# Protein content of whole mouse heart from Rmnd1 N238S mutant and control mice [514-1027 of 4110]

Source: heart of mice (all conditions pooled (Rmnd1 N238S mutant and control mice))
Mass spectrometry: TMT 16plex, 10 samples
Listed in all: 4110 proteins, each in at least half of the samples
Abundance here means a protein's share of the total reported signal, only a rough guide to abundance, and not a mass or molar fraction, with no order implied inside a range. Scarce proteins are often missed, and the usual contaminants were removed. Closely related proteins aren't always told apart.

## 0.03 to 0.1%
Acox1 (Peroxisomal acyl-coenzyme A oxidase 1); Actr3 (Actin-related protein 3); Adk (Adenosine kinase); Adsl (Adenylosuccinate lyase); Afdn (Afadin); Ago2 (Protein argonaute-2); Ahcy (Adenosylhomocysteinase); Ahsg (Alpha-2-HS-glycoprotein); Akap1 (A-kinase anchor protein 1, mitochondrial).
Aldh4a1 (Delta-1-pyrroline-5-carboxylate dehydrogenase, mitochondrial); Ank1 (Ankyrin-1); Ap1b1 (AP-1 complex subunit beta-1); Ap2a1 (AP-2 complex subunit alpha-1); Arfgef2 (Brefeldin A-inhibited guanine nucleotide-exchange protein 2); Atp5mk (ATP synthase F(0) complex subunit k, mitochondrial); Atp5pf (ATP synthase peripheral stalk subunit F6, mitochondrial); Bcap31 (B-cell receptor-associated protein 31); Camk2d (Calcium/calmodulin-dependent protein kinase type II subunit delta).
Cast (Calpastatin); Cbr4 (3-oxoacyl-[acyl-carrier-protein] reductase); Cct2 (T-complex protein 1 subunit beta); Cct4 (T-complex protein 1 subunit delta); Cfl2 (Cofilin-2); Ckb (Creatine kinase B-type); Clpx (ATP-dependent clpX-like chaperone, mitochondrial); Clybl (Citramalyl-CoA lyase, mitochondrial); Coq5 (2-methoxy-6-polyprenyl-1,4-benzoquinol methylase, mitochondrial).
Cox5a (Cytochrome c oxidase subunit 5A, mitochondrial); Cox5b (Cytochrome c oxidase subunit 5B, mitochondrial); Cox7c (Cytochrome c oxidase subunit 7C, mitochondrial); Cryab (Alpha-crystallin B chain); Csde1 (Cold shock domain-containing protein E1); Dcn (Decorin); Dctn2 (Dynactin subunit 2); Ddx1 (ATP-dependent RNA helicase DDX1); Ddx3x/D1Pas1 (ATP-dependent RNA helicase DDX3X).
Dnaja4 (DnaJ homolog subfamily A member 4); Dnajb4 (DnaJ homolog subfamily B member 4); Dsc2 (Desmocollin-2); Eef1d (Elongation factor 1-delta); Eef1g (Elongation factor 1-gamma); Eif2s2 (Eukaryotic translation initiation factor 2 subunit 2); Eif3h (Eukaryotic translation initiation factor 3 subunit H); Eif3l (Eukaryotic translation initiation factor 3 subunit L); Epb41l2 (Band 4.1-like protein 2).
F2 (Prothrombin); Fblim1 (Filamin-binding LIM protein 1); Fubp1 (Far upstream element-binding protein 1); Gart (Trifunctional purine biosynthetic protein adenosine-3); Gk (Glycerol kinase); Gpd1l (Glycerol-3-phosphate dehydrogenase 1-like protein); Gpd2 (Glycerol-3-phosphate dehydrogenase, mitochondrial); Gripap1 (GRIP1-associated protein 1); Grpel1 (GrpE protein homolog 1, mitochondrial).
Gstm1 (Glutathione S-transferase Mu 1); Hibadh (3-hydroxyisobutyrate dehydrogenase, mitochondrial); Hp1bp3 (Heterochromatin protein 1-binding protein 3); Hsp90aa1 (Heat shock protein HSP 90-alpha); Hspb7 (Heat shock protein beta-7); Ilf3 (Interleukin enhancer-binding factor 3); Ipo5 (Importin-5); Ipo7 (Importin-7); Kng1 (Kininogen-1).
Lama5 (Laminin subunit alpha-5); Mecp2 (Methyl-CpG-binding protein 2); Metap2 (Methionine aminopeptidase 2); Mfn1 (Mitofusin-1); Mmut (Methylmalonyl-CoA mutase, mitochondrial); Mrps22 (Small ribosomal subunit protein mS22); Mtatp8 (ATP synthase F(0) complex subunit 8); Mtco2 (Cytochrome c oxidase subunit 2); Mthfd1 (C-1-tetrahydrofolate synthase, cytoplasmic).
Mylk3 (Myosin light chain kinase 3); Myzap (Myocardial zonula adherens protein); Ndufa3 (NADH dehydrogenase [ubiquinone] 1 alpha subcomplex subunit 3); Ndufb9 (NADH dehydrogenase [ubiquinone] 1 beta subcomplex subunit 9); Ndufv2 (NADH dehydrogenase [ubiquinone] flavoprotein 2, mitochondrial); Nid2 (Nidogen-2); Nit2 (Omega-amidase NIT2); Nono (Non-POU domain-containing octamer-binding protein); Nrap (Nebulin-related-anchoring protein).
Nt5c3a (Cytosolic 5'-nucleotidase 3A); Obsl1 (Obscurin-like protein 1); Ola1 (Obg-like ATPase 1); Osbp (Oxysterol-binding protein 1); Pdia4 (Protein disulfide-isomerase A4); Pitpna (Phosphatidylinositol transfer protein alpha isoform); Plxnb2 (Plexin-B2); Ppib (Peptidyl-prolyl cis-trans isomerase B); Ppp1r3a (Protein phosphatase 1 regulatory subunit 3A).
Prkar1a (cAMP-dependent protein kinase type I-alpha regulatory subunit); Psma7 (Proteasome subunit alpha type-7); Psmc6 (26S proteasome regulatory subunit 10B); Psmd3 (26S proteasome non-ATPase regulatory subunit 3); Ptges2 (Prostaglandin E synthase 2); Ranbp2 (E3 SUMO-protein ligase RanBP2); Rpl12 (Large ribosomal subunit protein uL11); Rpl30 (Large ribosomal subunit protein eL30); Rplp2 (Large ribosomal subunit protein P2).
Rpsa (Small ribosomal subunit protein uS2); Rras2 (Ras-related protein R-Ras2); Rtcb (RNA-splicing ligase RtcB homolog); Safb (Scaffold attachment factor B1); Septin7 (Septin-7); Serpinh1 (Serpin H1); Slc4a1 (Band 3 anion transport protein); Slc8a1 (Sodium/calcium exchanger 1); Smc3 (Structural maintenance of chromosomes protein 3).
Snx18 (Sorting nexin-18); Srsf1 (Serine/arginine-rich splicing factor 1); Stoml2 (Stomatin-like protein 2, mitochondrial); Tagln (Transgelin); Tpm4 (Tropomyosin alpha-4 chain); Tpp2 (Tripeptidyl-peptidase 2); Trip10 (Cdc42-interacting protein 4); Txlnb (Beta-taxilin); Txn (Thioredoxin).
Uso1 (General vesicular transport factor p115); Yars1 (Tyrosine--tRNA ligase, cytoplasmic).

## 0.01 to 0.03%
Abcb8 (Mitochondrial potassium channel ATP-binding subunit); Abcc9 (ATP-binding cassette sub-family C member 9); Abcd3 (ATP-binding cassette sub-family D member 3); Abcf1 (ATP-binding cassette sub-family F member 1); Abcf2 (ATP-binding cassette sub-family F member 2); Abhd11 (sn-1-specific diacylglycerol lipase ABHD11); Acad10 (Acyl-CoA dehydrogenase family member 10); Acot13 (Acyl-coenzyme A thioesterase 13); Acp6 (Lysophosphatidic acid phosphatase type 6); Acyp1 (Acylphosphatase-1); Acyp2 (Acylphosphatase-2); Add1 (Alpha-adducin); Adhfe1 (Hydroxyacid-oxoacid transhydrogenase, mitochondrial); Afg1l (AFG1-like ATPase); Agk (Acylglycerol kinase, mitochondrial); Agpat3 (1-acyl-sn-glycerol-3-phosphate acyltransferase gamma); Ahsa1 (Activator of 90 kDa heat shock protein ATPase homolog 1); Aimp1 (Aminoacyl tRNA synthase complex-interacting multifunctional protein 1).
Akr7a2 (Aflatoxin B1 aldehyde reductase member 2); Akt1 (RAC-alpha serine/threonine-protein kinase); Aldh9a1 (4-trimethylaminobutyraldehyde dehydrogenase); Anpep (Aminopeptidase N); Anxa11 (Annexin A11); Anxa3 (Annexin A3); Anxa7 (Annexin A7); Aoc3 (Amine oxidase [copper-containing] 3); Ap2a2 (AP-2 complex subunit alpha-2); Ap2m1 (AP-2 complex subunit mu); Apeh (Acylamino-acid-releasing enzyme); Apex1 (DNA repair nuclease/redox regulator APEX1); Apmap (Adipocyte plasma membrane-associated protein); Apobec2 (C->U-editing enzyme APOBEC-2); Apoh (Beta-2-glycoprotein 1); Apoo (MICOS complex subunit Mic26); Arcn1 (Coatomer subunit delta); Arf5 (ADP-ribosylation factor 5).
Art3 (Ecto-ADP-ribosyltransferase 3); Asph (Aspartyl/asparaginyl beta-hydroxylase); Atad1 (Outer mitochondrial transmembrane helix translocase); Atp1b3 (Sodium/potassium-transporting ATPase subunit beta-3); Atp2b4 (Plasma membrane calcium-transporting ATPase 4); Atp6v1a (V-type proton ATPase catalytic subunit A); Bckdhb (2-oxoisovalerate dehydrogenase subunit beta, mitochondrial); Bcl2l13 (Bcl-2-like protein 13); Blmh (Bleomycin hydrolase); Btf3l4 (Transcription factor BTF3 homolog 4); Bzw2 (eIF5-mimic protein 1); C4b (Complement C4-B); Ca2 (Carbonic anhydrase 2); Ca4 (Carbonic anhydrase 4); Cand1 (Cullin-associated NEDD8-dissociated protein 1); Cap1 (Adenylyl cyclase-associated protein 1); Capn2 (Calpain-2 catalytic subunit); Cbx3 (Chromobox protein homolog 3).
Ccdc90b (Coiled-coil domain-containing protein 90B, mitochondrial); Cct6a (T-complex protein 1 subunit zeta); Cd81 (CD81 antigen); Cfap57 (Cilia- and flagella-associated protein 57); Cfb (Complement factor B); Chchd6 (MICOS complex subunit Mic25); Clasp1 (CLIP-associating protein 1); Clic1 (Chloride intracellular channel protein 1); Cltb (Clathrin light chain B); Cobll1 (Cordon-bleu protein-like 1); Col15a1 (Collagen alpha-1(XV) chain); Col4a1 (Collagen alpha-1(IV) chain); Col4a2 (Collagen alpha-2(IV) chain); Col6a6 (Collagen alpha-6(VI) chain); Comt (Catechol O-methyltransferase); Copb2 (Coatomer subunit beta'); Cops4 (COP9 signalosome complex subunit 4); Csrp1 (Cysteine and glycine-rich protein 1).
Ctnna3 (Catenin alpha-3); Ctnnb1 (Catenin beta-1); Cul5 (Cullin-5); Dag1 (Dystroglycan 1); Dglucy (D-glutamate cyclase, mitochondrial); Dhx15 (ATP-dependent RNA helicase DHX15); Dhx9 (ATP-dependent RNA helicase A); Dnaja3 (DnaJ homolog subfamily A member 3, mitochondrial); Dnajb6 (DnaJ homolog subfamily B member 6); Dnajc11 (DnaJ homolog subfamily C member 11); Dnm2 (Dynamin-2); Dpp3 (Dipeptidyl peptidase 3); Dync1i2 (Cytoplasmic dynein 1 intermediate chain 2); Dynll2 (Dynein light chain 2, cytoplasmic); Ehbp1l1 (EH domain-binding protein 1-like protein 1); Eif2s1 (Eukaryotic translation initiation factor 2 subunit 1); Eif3e (Eukaryotic translation initiation factor 3 subunit E); Eif3i (Eukaryotic translation initiation factor 3 subunit I).
Eif3j1/Eif3j2 (Eukaryotic translation initiation factor 3 subunit J-A); Eif4a1 (Eukaryotic initiation factor 4A-I); Eif4b (Eukaryotic translation initiation factor 4B); Eif4g2 (Eukaryotic translation initiation factor 4 gamma 2); Eif5 (Eukaryotic translation initiation factor 5); Eln (Elastin); Elob (Elongin-B); Emc1 (ER membrane protein complex subunit 1); Eml1 (Echinoderm microtubule-associated protein-like 1); Eml2 (Echinoderm microtubule-associated protein-like 2); Eps15l1 (Epidermal growth factor receptor substrate 15-like 1); Ezr (Ezrin); F13a1 (Coagulation factor XIII A chain); Fahd1 (Oxaloacetate tautomerase FAHD1, mitochondrial); Fars2 (Phenylalanine--tRNA ligase, mitochondrial); Farsb (Phenylalanine--tRNA ligase beta subunit); Fbln5 (Fibulin-5); Fbp2 (Fructose-1,6-bisphosphatase isozyme 2).
Fhl1 (Four and a half LIM domains protein 1); Fkbp3 (Peptidyl-prolyl cis-trans isomerase FKBP3); Flii (Protein flightless-1 homolog); Flot1 (Flotillin-1); Flot2 (Flotillin-2); Fscn1 (Fascin); Fundc2 (FUN14 domain-containing protein 2); Fxr1 (RNA-binding protein FXR1); Gars1 (Glycine--tRNA ligase); Gdi1 (Rab GDP dissociation inhibitor alpha); Git2 (ARF GTPase-activating protein GIT2); Gja1 (Gap junction alpha-1 protein); Glod4 (Glyoxalase domain-containing protein 4); Glrx5 (Glutaredoxin-related protein 5, mitochondrial); Gmps (GMP synthase [glutamine-hydrolyzing]); Gnai2 (Guanine nucleotide-binding protein G(i) subunit alpha-2); Golga4 (Golgin subfamily A member 4); Gpx3 (Glutathione peroxidase 3).
Gpx4 (Phospholipid hydroperoxide glutathione peroxidase GPX4); Gspt1 (Eukaryotic peptide chain release factor GTP-binding subunit ERF3A); Gstk1 (Glutathione S-transferase kappa 1); Gstm5 (Glutathione S-transferase Mu 5); Gsto1 (Glutathione S-transferase omega-1); Gtf2i (General transcription factor II-I); Gys1 (Glycogen [starch] synthase, muscle); H1-0 (Histone H1.0); Hars1 (Histidine--tRNA ligase, cytoplasmic); Hdgf (Hepatoma-derived growth factor); Hmgcl (Hydroxymethylglutaryl-CoA lyase, mitochondrial); Hnrnpa3 (Heterogeneous nuclear ribonucleoprotein A3); Hnrnpf (Heterogeneous nuclear ribonucleoprotein F); Iars1 (Isoleucine--tRNA ligase, cytoplasmic); Ide (Insulin-degrading enzyme); Ighg2b (Immunoglobulin heavy constant gamma 2B); Impdh2 (Inosine-5'-monophosphate dehydrogenase 2); Isca2 (Iron-sulfur cluster assembly 2 homolog, mitochondrial).
Iscu (Iron-sulfur cluster assembly enzyme ISCU); Itga6 (Integrin alpha-6); Itga7 (Integrin alpha-7); Itgb1 (Integrin beta-1); Itih1 (Inter-alpha-trypsin inhibitor heavy chain H1); Itih2 (Inter-alpha-trypsin inhibitor heavy chain H2); Kars1 (Lysine--tRNA ligase); Kgd4 (Alpha-ketoglutarate dehydrogenase component 4); Khsrp (Far upstream element-binding protein 2); Klhl41 (Kelch-like protein 41); Kyat1 (Kynurenine--oxoglutarate transaminase 1); L2hgdh (L-2-hydroxyglutarate dehydrogenase, mitochondrial); Lars1 (Leucine--tRNA ligase, cytoplasmic); Lars2 (Probable leucine--tRNA ligase, mitochondrial); Lasp1 (LIM and SH3 domain protein 1); Lbr (Delta(14)-sterol reductase LBR); Lcp1 (Plastin-2); Lgals1 (Galectin-1).
Lims1 (LIM and senescent cell antigen-like-containing domain protein 1); Lmnb2 (Lamin-B2); Lmod2 (Leiomodin-2); Lnpep (Leucyl-cystinyl aminopeptidase); Lpl (Lipoprotein lipase); Lpp (Lipoma-preferred partner homolog); Macrod1 (ADP-ribose glycohydrolase MACROD1); Macroh2a1 (Core histone macro-H2A.1); Maob (Amine oxidase [flavin-containing] B); Map2k2 (Dual specificity mitogen-activated protein kinase kinase 2); Map2k4 (Dual specificity mitogen-activated protein kinase kinase 4); Mapre1 (Microtubule-associated protein RP/EB family member 1); Mapre2 (Microtubule-associated protein RP/EB family member 2); Matr3 (Matrin-3); Mdp1 (Magnesium-dependent phosphatase 1); Me1 (NADP-dependent malic enzyme); Me3 (NADP-dependent malic enzyme, mitochondrial); Mlycd (Malonyl-CoA decarboxylase, mitochondrial).
Mmaa (Methylmalonic aciduria type A homolog, mitochondrial); Mrc1 (Macrophage mannose receptor 1); Mrpl11 (Large ribosomal subunit protein uL11m); Mrpl12 (Large ribosomal subunit protein bL12m); Mrpl15 (Large ribosomal subunit protein uL15m); Mrpl39 (Large ribosomal subunit protein mL39); Mrpl50 (Large ribosomal subunit protein mL50); Mrps27 (Small ribosomal subunit protein mS27); Mrps30 (Large ribosomal subunit protein mL65); Mrps31 (Small ribosomal subunit protein mS31); Mrps5 (Small ribosomal subunit protein uS5m); Mrps9 (Small ribosomal subunit protein uS9m); Mrrf (Ribosome-recycling factor, mitochondrial); Msrb2 (Methionine-R-sulfoxide reductase B2, mitochondrial); Mta2 (Metastasis-associated protein MTA2); Mtnd5 (NADH-ubiquinone oxidoreductase chain 5); Mtx2 (Metaxin-2); Mug1/Mug2 (Murinoglobulin-1).
Mvp (Major vault protein); Myh4 (Myosin-4); Myl12b (Myosin regulatory light chain 12B); Myl6 (Myosin light polypeptide 6); Myo1b (Unconventional myosin-Ib); Naa15 (N-alpha-acetyltransferase 15, NatA auxiliary subunit); Naalad2 (N-acetylated-alpha-linked acidic dipeptidase 2); Nampt (Nicotinamide phosphoribosyltransferase); Nap1l4 (Nucleosome assembly protein 1-like 4); Napa (Alpha-soluble NSF attachment protein); Naxd (ATP-dependent (S)-NAD(P)H-hydrate dehydratase); Naxe (NAD(P)H-hydrate epimerase); Ndufa11 (NADH dehydrogenase [ubiquinone] 1 alpha subcomplex subunit 11); Ndufa12 (NADH dehydrogenase [ubiquinone] 1 alpha subcomplex subunit 12); Ndufa13 (NADH dehydrogenase [ubiquinone] 1 alpha subcomplex subunit 13); Ndufa2 (NADH dehydrogenase [ubiquinone] 1 alpha subcomplex subunit 2); Ndufa5 (NADH dehydrogenase [ubiquinone] 1 alpha subcomplex subunit 5); Ndufa6 (NADH dehydrogenase [ubiquinone] 1 alpha subcomplex subunit 6).
Ndufb4 (NADH dehydrogenase [ubiquinone] 1 beta subcomplex subunit 4); Ndufs6 (NADH dehydrogenase [ubiquinone] iron-sulfur protein 6, mitochondrial); Ndufs7 (NADH dehydrogenase [ubiquinone] iron-sulfur protein 7, mitochondrial); Nfs1 (Cysteine desulfurase); Nherf2 (Na(+)/H(+) exchange regulatory cofactor NHE-RF2); Nomo1 (BOS complex subunit NOMO1); Nsf (Vesicle-fusing ATPase); Nt5dc3 (5'-nucleotidase domain-containing protein 3); Nucb1 (Nucleobindin-1); Nudt19 (Acyl-coenzyme A diphosphatase NUDT19); Ociad1 (OCIA domain-containing protein 1); Otub1 (Ubiquitin thioesterase OTUB1); Pabpc1 (Polyadenylate-binding protein 1); Pacsin2 (Protein kinase C and casein kinase substrate in neurons protein 2); Pacsin3 (Protein kinase C and casein kinase II substrate protein 3); Pafah1b1 (Platelet-activating factor acetylhydrolase IB subunit beta); Pakap (PALM2-AKAP2 fusion protein); Palmd (Palmdelphin).
Parp1 (Poly [ADP-ribose] polymerase 1); Pc (Pyruvate carboxylase, mitochondrial); Pcbp2/Pcbp3 (Poly(rC)-binding protein 2); Pde2a (cGMP-dependent 3',5'-cyclic phosphodiesterase); Pdia6 (Protein disulfide-isomerase A6); Pdk2 ([Pyruvate dehydrogenase (acetyl-transferring)] kinase isozyme 2, mitochondrial); Pdlim1 (PDZ and LIM domain protein 1); Pdpr (Pyruvate dehydrogenase phosphatase regulatory subunit, mitochondrial); Pecam1 (Platelet endothelial cell adhesion molecule); Pgd (6-phosphogluconate dehydrogenase, decarboxylating); Pgm5 (Phosphoglucomutase-like protein 5); Pgp (Glycerol-3-phosphate phosphatase); Pi4ka (Phosphatidylinositol 4-kinase alpha); Plin3 (Perilipin-3); Pls3 (Plastin-3); Pmpca (Mitochondrial-processing peptidase subunit alpha); Pmpcb (Mitochondrial-processing peptidase subunit beta); Pnpt1 (Polyribonucleotide nucleotidyltransferase 1, mitochondrial).
Popdc1 (Popeye domain-containing protein 1); Por (NADPH--cytochrome P450 reductase); Postn (Periostin); Ppa1 (Inorganic pyrophosphatase); Ppid (Peptidyl-prolyl cis-trans isomerase D); Ppif (Peptidyl-prolyl cis-trans isomerase F, mitochondrial); Ppp1cb (Serine/threonine-protein phosphatase PP1-beta catalytic subunit); Ppp1r12a (Protein phosphatase 1 regulatory subunit 12A); Ppp2ca (Serine/threonine-protein phosphatase 2A catalytic subunit alpha isoform); Prkaca (cAMP-dependent protein kinase catalytic subunit alpha); Prkar2a (cAMP-dependent protein kinase type II-alpha regulatory subunit); Prkcsh (Glucosidase 2 subunit beta); Prmt1 (Protein arginine N-methyltransferase 1); Prrc2c (Protein PRRC2C); Psma3 (Proteasome subunit alpha type-3); Psma6 (Proteasome subunit alpha type-6); Psmb4 (Proteasome subunit beta type-4); Psmb5 (Proteasome subunit beta type-5).
Psmd11 (26S proteasome non-ATPase regulatory subunit 11); Psmd4 (26S proteasome non-ATPase regulatory subunit 4); Psmd6 (26S proteasome non-ATPase regulatory subunit 6); Psme1 (Proteasome activator complex subunit 1); Ptcd3 (Small ribosomal subunit protein mS39); Ptges3 (Prostaglandin E synthase 3); Ptgr2 (Prostaglandin reductase 2); Ptgr3 (Prostaglandin reductase-3); Pura (Transcriptional activator protein Pur-alpha); Qars1 (Glutamine--tRNA ligase); Qki (KH domain-containing RNA-binding protein QKI); Rab10 (Ras-related protein Rab-10); Rab11b/Rab11a (Ras-related protein Rab-11B); Rab14 (Ras-related protein Rab-14); Rab2a/Rab2b (Ras-related protein Rab-2A); Rab3a (Ras-related protein Rab-3A); Rab5b (Ras-related protein Rab-5B); Rab7a (Ras-related protein Rab-7a).
Raly (RNA-binding protein Raly); Ran (GTP-binding nuclear protein Ran); Rap1b (Ras-related protein Rap-1b); Rbmxl1 (RNA binding motif protein, X-linked-like-1); Rcsd1 (CapZ-interacting protein); Rdx (Radixin); Rhoa (Transforming protein RhoA); Rmdn1 (Regulator of microtubule dynamics protein 1); Rock1 (Rho-associated protein kinase 1); Rpl10/Rpl10l (Large ribosomal subunit protein uL16); Rpl10a (Large ribosomal subunit protein uL1); Rpl15 (Large ribosomal subunit protein eL15); Rpl18 (Large ribosomal subunit protein eL18); Rpl23 (Large ribosomal subunit protein uL14); Rpl23a (Large ribosomal subunit protein uL23); Rpl3 (Large ribosomal subunit protein uL3); Rpl31 (Large ribosomal subunit protein eL31); Rpl6 (Large ribosomal subunit protein eL6).
Rpl7 (Large ribosomal subunit protein uL30); Rpl8 (Large ribosomal subunit protein uL2); Rplp0 (Large ribosomal subunit protein uL10); Rpn1 (Dolichyl-diphosphooligosaccharide--protein glycosyltransferase subunit 1); Rpn2 (Dolichyl-diphosphooligosaccharide--protein glycosyltransferase subunit 2); Rps11 (Small ribosomal subunit protein uS17); Rps13 (Small ribosomal subunit protein uS15); Rps14 (Small ribosomal subunit protein uS11); Rps2 (Small ribosomal subunit protein uS5); Rps23 (Small ribosomal subunit protein uS12); Rps3a (Small ribosomal subunit protein eS1); Rps5 (Small ribosomal subunit protein uS7); Rps6 (Small ribosomal subunit protein eS6); Rps6ka3 (Ribosomal protein S6 kinase alpha-3); Rps8 (Small ribosomal subunit protein eS8); Rtn4ip1 (NAD(P)H oxidoreductase RTN4IP1, mitochondrial); Sacm1l (Phosphatidylinositol-3-phosphatase SAC1); Sarnp (SAP domain-containing ribonucleoprotein).
Sars1 (Serine--tRNA ligase, cytoplasmic); Sbds (Ribosome maturation protein SBDS); Sdhc (Succinate dehydrogenase cytochrome b560 subunit, mitochondrial); Sec22b (Vesicle-trafficking protein SEC22b); Sec23a (Protein transport protein Sec23A); Septin11 (Septin-11); Septin2 (Septin-2); Serpina1b (Alpha-1-antitrypsin 1-2); Serpina3k (Serine protease inhibitor A3K); Serpina3n (Serine protease inhibitor A3N); Serpinc1 (Antithrombin-III); Serpinf2 (Alpha-2-antiplasmin); Set (Protein SET); Sf3a1 (Splicing factor 3A subunit 1); Sf3b1 (Splicing factor 3B subunit 1); Sgcb (Beta-sarcoglycan); Sgcd (Delta-sarcoglycan); Sh3glb1 (Endophilin-B1).
Sh3kbp1 (SH3 domain-containing kinase-binding protein 1); Shmt2 (Serine hydroxymethyltransferase, mitochondrial); Skp1 (S-phase kinase-associated protein 1); Slc12a7 (Solute carrier family 12 member 7); Slc27a1 (Long-chain fatty acid transport protein 1); Slc2a4 (Solute carrier family 2, facilitated glucose transporter member 4); Smarca5 (SWI/SNF-related matrix-associated actin-dependent regulator of chromatin subfamily A member 5); Smyd2 (N-lysine methyltransferase SMYD2); Snrnp200 (U5 small nuclear ribonucleoprotein 200 kDa helicase); Snta1 (Alpha-1-syntrophin); Snx2 (Sorting nexin-2); Spag9 (C-Jun-amino-terminal kinase-interacting protein 4); Spg7 (Mitochondrial inner membrane m-AAA protease component paraplegin); Spr (Sepiapterin reductase); Sqor (Sulfide:quinone oxidoreductase, mitochondrial); Srrt (Serrate RNA effector molecule homolog); Strap (Serine-threonine kinase receptor-associated protein); Stxbp1 (Syntaxin-binding protein 1).
Sugt1 (Protein SGT1 homolog); Sun2 (SUN domain-containing protein 2); Supv3l1 (ATP-dependent RNA helicase SUPV3L1, mitochondrial); Syne1 (Nesprin-1); Taco1 (Translational activator of cytochrome c oxidase 1); Tars1 (Threonine--tRNA ligase 1, cytoplasmic); Thop1 (Thimet oligopeptidase); Thrap3 (Thyroid hormone receptor-associated protein 3); Timm13 (Mitochondrial import inner membrane translocase subunit Tim13); Timm8b (Mitochondrial import inner membrane translocase subunit Tim8 B); Tomm22 (Mitochondrial import receptor subunit TOM22 homolog); Tomm40 (Mitochondrial import receptor subunit TOM40 homolog); Tor1aip1 (Torsin-1A-interacting protein 1); Tppp3 (Tubulin polymerization-promoting protein family member 3); Tpt1 (Translationally-controlled tumor protein); Tsg101 (Tumor susceptibility gene 101 protein); Txndc5 (Thioredoxin domain-containing protein 5); Txnl1 (Thioredoxin-like protein 1).
Uba2 (SUMO-activating enzyme subunit 2); Ube2k (Ubiquitin-conjugating enzyme E2 K); Ube2l3 (Ubiquitin-conjugating enzyme E2 L3); Ube3a (Ubiquitin-protein ligase E3A); Uggt1 (UDP-glucose:glycoprotein glucosyltransferase 1); Upf1 (Regulator of nonsense transcripts 1); Uqcr10 (Cytochrome b-c1 complex subunit 9); Usp14 (Ubiquitin carboxyl-terminal hydrolase 14); Usp15 (Ubiquitin carboxyl-terminal hydrolase 15); Usp5 (Ubiquitin carboxyl-terminal hydrolase 5); Vars1 (Valine--tRNA ligase); Vps28 (Vacuolar protein sorting-associated protein 28 homolog); Vps29 (Vacuolar protein sorting-associated protein 29); Wars1 (Tryptophan--tRNA ligase, cytoplasmic); Ybx1 (Y-box-binding protein 1); Ywhab (14-3-3 protein beta/alpha); Zc3h15 (Zinc finger CCCH domain-containing protein 15).